## Bacteroides thetaiotaomicron 3-phosphoshikimate 1-carboxyvinyltransferase (aroA)

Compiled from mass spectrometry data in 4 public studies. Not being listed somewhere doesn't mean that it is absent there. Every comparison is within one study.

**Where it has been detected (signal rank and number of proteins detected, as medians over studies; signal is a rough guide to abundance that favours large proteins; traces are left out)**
* cultured cells (Bacteroides thetaiotaomicron with Agathobacter rectalis): no. 860 of 2000 (1 study)
* cultured cells: no. 930 of 1900 (4 studies, 800 to 1000)

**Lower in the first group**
* soy protein vs glucose as sole carbon source, in Bacteroides thetaiotaomicron VPI-5482 cultures in minimal medium: 1.8x (n=3)